Title: fabZ, 3-hydroxyacyl-[acyl-carrier-protein] dehydratase FabZ in Vibrio cholerae

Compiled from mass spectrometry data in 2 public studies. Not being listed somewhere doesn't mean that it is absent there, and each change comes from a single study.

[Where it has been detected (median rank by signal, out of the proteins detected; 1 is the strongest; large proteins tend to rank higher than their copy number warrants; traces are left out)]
cultured cells [#970 of 2200 (1 study)]

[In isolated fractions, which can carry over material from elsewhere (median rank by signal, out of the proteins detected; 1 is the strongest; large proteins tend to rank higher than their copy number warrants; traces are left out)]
cultured cells, membranes [#480 of 1700 (1 study)]

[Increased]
hapR complemented vs parent strain — Vibrio cholerae N16961 cells — 1.3× (n=4)